**OGDHL, oxoglutarate dehydrogenase (succinyl-transferring), Gallus gallus**

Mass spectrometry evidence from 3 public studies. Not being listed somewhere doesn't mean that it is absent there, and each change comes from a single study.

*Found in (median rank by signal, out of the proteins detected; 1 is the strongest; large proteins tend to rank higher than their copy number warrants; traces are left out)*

brain — #670 of 6300 (1 study)

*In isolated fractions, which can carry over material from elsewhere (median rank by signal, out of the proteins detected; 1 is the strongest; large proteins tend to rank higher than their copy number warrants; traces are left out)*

DT40 cells, chromatin — #1000 of 4200 (1 study)

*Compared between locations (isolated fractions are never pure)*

migrasomes (trypsin) vs cell body [Gallus gallus embryo cells]: 2.2x higher (n=2)